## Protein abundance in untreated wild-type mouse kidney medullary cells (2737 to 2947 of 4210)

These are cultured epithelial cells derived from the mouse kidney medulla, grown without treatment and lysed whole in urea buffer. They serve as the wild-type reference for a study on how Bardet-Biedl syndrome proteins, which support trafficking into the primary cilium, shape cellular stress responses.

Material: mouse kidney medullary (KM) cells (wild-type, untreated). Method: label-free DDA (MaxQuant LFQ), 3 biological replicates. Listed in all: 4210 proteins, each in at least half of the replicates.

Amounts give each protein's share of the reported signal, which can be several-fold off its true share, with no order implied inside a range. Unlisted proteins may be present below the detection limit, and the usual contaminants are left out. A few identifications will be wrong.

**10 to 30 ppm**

| gene | protein name |
| --- | --- |
| Abhd14b | Putative protein-lysine deacylase ABHD14B |
| Abitram | Protein Abitram |
| Abraxas2 | BRISC complex subunit Abraxas 2 |
| Abt1 | Activator of basal transcription 1 |
| Acox3 | Peroxisomal acyl-coenzyme A oxidase 3 |
| Acsl3 | Fatty acid CoA ligase Acsl3 |
| Adprh | ADP-ribosylhydrolase ARH1 |
| Amdhd2 | N-acetylglucosamine-6-phosphate deacetylase |
| Anapc4 | Anaphase-promoting complex subunit 4 |
| Ankle2 | Ankyrin repeat and LEM domain-containing protein 2 |
| Ankrd28 | Serine/threonine-protein phosphatase 6 regulatory ankyrin repeat subunit A |
| Ap3s1 | AP-3 complex subunit sigma-1 |
| App | Amyloid-beta precursor protein |
| Arhgef17 | Rho guanine nucleotide exchange factor 17 |
| Arl2 | ADP-ribosylation factor-like protein 2 |
| Asf1b | Histone chaperone ASF1B |
| Asl | Argininosuccinate lyase |
| Atp13a1 | Endoplasmic reticulum transmembrane helix translocase |
| Atpaf2 | ATP synthase mitochondrial F1 complex assembly factor 2 |
| Auh | Methylglutaconyl-CoA hydratase, mitochondrial |
| Bag3 | BAG family molecular chaperone regulator 3 |
| Bcl2l1 | Bcl-2-like protein 1 |
| Bcr | Breakpoint cluster region protein |
| Bspry | B box and SPRY domain-containing protein |
| Capn5 | Calpain-5 |
| Cda | Cytidine deaminase |
| Cdk2 | Cyclin-dependent kinase 2 |
| Cebpb | CCAAT/enhancer-binding protein beta |
| Cenpf | Centromere protein F |
| Chd1 | Chromodomain-helicase-DNA-binding protein 1 |
| Chmp2a | Charged multivesicular body protein 2a |
| Ciao1 | Probable cytosolic iron-sulfur protein assembly protein CIAO1 |
| Ciz1 | CDKN1A interacting zinc finger protein 1 |
| Cks1b | Cyclin-dependent kinases regulatory subunit 1 |
| Cmc2 | COX assembly mitochondrial protein 2 homolog |
| Cnot2 | CCR4-NOT transcription complex subunit 2 |
| Cnot3 | CCR4-NOT transcription complex subunit 3 |
| Csf1 | Macrophage colony-stimulating factor 1 |
| Cul5 | Cullin-5 |
| Custos | Protein CUSTOS |
| Dcaf1 | DDB1- and CUL4-associated factor 1 |
| Dcp1a | mRNA-decapping enzyme 1A |
| Decr2 | Peroxisomal 2,4-dienoyl-CoA reductase [(3E)-enoyl-CoA-producing] |
| Dnaaf10 | Dynein axonemal assembly factor 10 |
| Dnaaf5 | Dynein axonemal assembly factor 5 |
| Dnajc19 | Mitochondrial import inner membrane translocase subunit TIM14 |
| Dpm1 | Dolichol-phosphate mannosyltransferase subunit 1 |
| Echdc2 | Enoyl-CoA hydratase domain-containing protein 2, mitochondrial |
| Ect2 | Protein ECT2 |
| Eefsec | Selenocysteine-specific elongation factor |
| Eif2b1 | Translation initiation factor eIF2B subunit alpha |
| Elp2 | Elongator complex protein 2 |
| Eml4 | Echinoderm microtubule-associated protein-like 4 |
| Ezh2 | Histone-lysine N-methyltransferase EZH2 |
| Fam107b | Protein FAM107B |
| Fam114a1 | Protein Noxp20 |
| Fam185a | Protein FAM185A |
| Fbxo38 | F-box only protein 38 |
| Fgd3 | FYVE, RhoGEF and PH domain-containing protein 3 |
| Fkbp15 | FK506-binding protein 15 |
| Flot2 | Flotillin-2 |
| Fmnl3 | Formin-like protein 3 |
| Foxk1 | Forkhead box protein K1 |
| Frmd8 | FERM domain-containing protein 8 |
| Fto | Alpha-ketoglutarate-dependent dioxygenase FTO |
| Fyco1 | FYVE and coiled-coil domain-containing protein 1 |
| Galnt2 | Polypeptide N-acetylgalactosaminyltransferase 2 |
| Gfm2 | Ribosome-releasing factor 2, mitochondrial |
| Glb1 | Beta-galactosidase |
| Glrx | Glutaredoxin-1 |
| Gprc5c | G-protein coupled receptor family C group 5 member C |
| Gtf3c3 | General transcription factor IIIC, polypeptide 3 |
| Gtpbp1 | GTP-binding protein 1 |
| Hdac3 | Histone deacetylase 3 |
| Hexb | Beta-hexosaminidase subunit beta |
| Hexim1 | Protein HEXIM1 |
| Hgh1 | Protein HGH1 homolog |
| Hmg20a | High mobility group protein 20A |
| Hmmr | Hyaluronan mediated motility receptor |
| Hspbap1 | HSPB1-associated protein 1 |
| Htt | Huntingtin |
| Ifi30 | Gamma-interferon-inducible lysosomal thiol reductase |
| Ints10 | Integrator complex subunit 10 |
| Ints9 | Integrator complex subunit 9 |
| Ipo11 | Importin-11 |
| Kcmf1 | E3 ubiquitin-protein ligase KCMF1 |
| Kif22 | Kinesin-like protein KIF22 |
| Kifc3 | Kinesin-like protein KIFC3 |
| Kras | GTPase KRas |
| Lama5 | Laminin subunit alpha-5 |
| Lars2 | Probable leucine--tRNA ligase, mitochondrial |
| Lias | Lipoyl synthase, mitochondrial |
| Lonp2 | Lon protease homolog 2, peroxisomal |
| Lrrc8c | Volume-regulated anion channel subunit LRRC8C |
| Lrrc8d | Volume-regulated anion channel subunit LRRC8D |
| Ltn1 | E3 ubiquitin-protein ligase listerin |
| Map4k5 | Mitogen-activated protein kinase kinase kinase kinase 5 |
| Mark2 | Serine/threonine-protein kinase MARK2 |
| Mb | Myoglobin |
| Mbd2 | Methyl-CpG-binding domain protein 2 |
| Mcu | Calcium uniporter protein, mitochondrial |
| Med1 | Mediator of RNA polymerase II transcription subunit 1 |
| Med15 | Mediator of RNA polymerase II transcription subunit 15 |
| Minpp1 | Multiple inositol polyphosphate phosphatase 1 |
| Mms19 | MMS19 nucleotide excision repair protein homolog |
| Mrpl14 | Large ribosomal subunit protein uL14m |
| Mrpl2 | Large ribosomal subunit protein uL2m |
| Mrpl33 | Large ribosomal subunit protein bL33m |
| Mrpl48 | Large ribosomal subunit protein mL48 |
| Mrpl54 | Large ribosomal subunit protein mL54 |
| Mrps11 | Small ribosomal subunit protein uS11m |
| Mrps14 | Small ribosomal subunit protein uS14m |
| Mrps24 | Small ribosomal subunit protein uS3m |
| Mtfr1l | Mitochondrial fission regulator 1-like |
| Mtpap | Poly(A) RNA polymerase, mitochondrial |
| Myo1e | Unconventional myosin-Ie |
| Ndufaf1 | Complex I intermediate-associated protein 30, mitochondrial |
| Ndufaf2 | NADH dehydrogenase [ubiquinone] 1 alpha subcomplex assembly factor 2 |
| Ndufb4 | NADH dehydrogenase [ubiquinone] 1 beta subcomplex subunit 4 |
| Ndufb7 | NADH dehydrogenase [ubiquinone] 1 beta subcomplex subunit 7 |
| Ndufc2 | NADH dehydrogenase [ubiquinone] 1 subunit C2 |
| Nme3 | Nucleoside diphosphate kinase 3 |
| Nol12 | Nucleolar protein 12 |
| Ntmt1 | N-terminal Xaa-Pro-Lys N-methyltransferase 1 |
| Palld | Palladin |
| Pcid2 | PCI domain-containing protein 2 |
| Pdcd10 | Programmed cell death protein 10 |
| Phc2 | Polyhomeotic-like protein 2 |
| Phf10 | PHD finger protein 10 |
| Pip5k1a | Phosphatidylinositol 4-phosphate 5-kinase type-1 alpha |
| Plekha2 | Pleckstrin homology domain-containing family A member 2 |
| Pmf1 | Polyamine-modulated factor 1 |
| Pmm2 | Phosphomannomutase 2 |
| Pofut2 | GDP-fucose protein O-fucosyltransferase 2 |
| Pola2 | DNA polymerase alpha subunit B |
| Pold3 | DNA polymerase delta subunit 3 |
| Polr2f | DNA-directed RNA polymerases I, II, and III subunit RPABC2 |
| Ppp1r7 | Protein phosphatase 1 regulatory subunit 7 |
| Prkag1 | 5'-AMP-activated protein kinase subunit gamma-1 |
| Prkrip1 | PRKR-interacting protein 1 |
| Prmt3 | Protein arginine N-methyltransferase 3 |
| Prpsap2 | Phosphoribosyl pyrophosphate synthase-associated protein 2 |
| Prrc2b | Protein PRRC2B |
| Pus10 | tRNA pseudouridine synthase Pus10 |
| Rabgap1 | Rab GTPase-activating protein 1 |
| Rala | Ras-related protein Ral-A |
| Rbms2 | RNA-binding motif, single-stranded-interacting protein 2 |
| Ric8a | Chaperone Ric-8A |
| Ring1 | E3 ubiquitin-protein ligase RING1 |
| Rngtt | mRNA-capping enzyme |
| Rock1 | Rho-associated protein kinase 1 |
| Rpp40 | Ribonuclease P protein subunit p40 |
| Rraga | Ras-related GTP-binding protein A |
| Scaf4 | SR-related and CTD-associated factor 4 |
| Scamp1 | Secretory carrier-associated membrane protein 1 |
| Scd1/Scd3/Scd2 | Acyl-CoA desaturase 1 |
| Sco2 | Protein SCO2 homolog, mitochondrial |
| Senp1 | Sentrin-specific protease 1 |
| Setd1a | Histone-lysine N-methyltransferase SETD1A |
| Skic2 | Superkiller complex protein 2 |
| Slc25a1 | Tricarboxylate transport protein, mitochondrial |
| Slc25a11 | Mitochondrial 2-oxoglutarate/malate carrier protein |
| Slc25a13 | Electrogenic aspartate/glutamate antiporter SLC25A13, mitochondrial |
| Spag9 | C-Jun-amino-terminal kinase-interacting protein 4 |
| Spint1 | Kunitz-type protease inhibitor 1 |
| Srp19 | Signal recognition particle 19 kDa protein |
| Ssr1 | Translocon-associated protein subunit alpha |
| St14 | Suppressor of tumorigenicity 14 protein homolog |
| Stard10 | START domain-containing protein 10 |
| Stim2 | Stromal interaction molecule 2 |
| Stk39 | STE20/SPS1-related proline-alanine-rich protein kinase |
| Stn1 | CST complex subunit STN1 |
| Sugp1 | SURP and G-patch domain-containing protein 1 |
| Sumf2 | Inactive C-alpha-formylglycine-generating enzyme 2 |
| Surf4 | Surfeit locus protein 4 |
| Syf2 | Pre-mRNA-splicing factor SYF2 |
| Taf4 | TATA-box binding protein associated factor 4 |
| Tbcd | Tubulin-specific chaperone D |
| Tead3 | Transcriptional enhancer factor TEF-5 |
| Tiprl | TIP41-like protein |
| Tm9sf4 | Transmembrane 9 superfamily member 4 |
| Tmed4 | Transmembrane emp24 domain-containing protein 4 |
| Tmem106b | Transmembrane protein 106B |
| Tmem176b | Transmembrane protein 176B |
| Tmf1 | TATA element modulatory factor |
| Tmlhe | Trimethyllysine dioxygenase, mitochondrial |
| Tnfaip3 | Tumor necrosis factor alpha-induced protein 3 |
| Tom1 | Target of Myb1 membrane trafficking protein |
| Topbp1 | DNA topoisomerase 2-binding protein 1 |
| Trim16 | Tripartite motif-containing protein 16 |
| Trmt10c | tRNA methyltransferase 10 homolog C |
| Trmt1l | tRNA (guanine(27)-N(2))-dimethyltransferase |
| Trmt61a | tRNA (adenine(58)-N(1))-methyltransferase catalytic subunit TRMT61A |
| Tst | Thiosulfate sulfurtransferase |
| Ube2o | (E3-independent) E2 ubiquitin-conjugating enzyme UBE2O |
| Ubr2 | E3 ubiquitin-protein ligase UBR2 |
| Ufc1 | Ubiquitin-fold modifier-conjugating enzyme 1 |
| Vps35l | VPS35 endosomal protein-sorting factor-like |
| Vps37c | Vacuolar protein sorting-associated protein 37C |
| Vps52 | Vacuolar protein sorting-associated protein 52 homolog |
| Vrk1 | Serine/threonine-protein kinase VRK1 |
| Vwa8 | von Willebrand factor A domain-containing protein 8 |
| Wdfy1 | WD repeat and FYVE domain-containing protein 1 |
| Wdhd1 | WD repeat and HMG-box DNA-binding protein 1 |
| Wdr45b | WD repeat domain phosphoinositide-interacting protein 3 |
| Wdr70 | WD repeat-containing protein 70 |
| Wwtr1 | WW domain-containing transcription regulator protein 1 |
| Zc3h7b | Zinc finger CCCH type containing 7B |
| Znf593 | Zinc finger protein 593 |
| Zng1 | Zinc-regulated GTPase metalloprotein activator 1 |
| Znhit6 | Box C/D snoRNA protein 1 |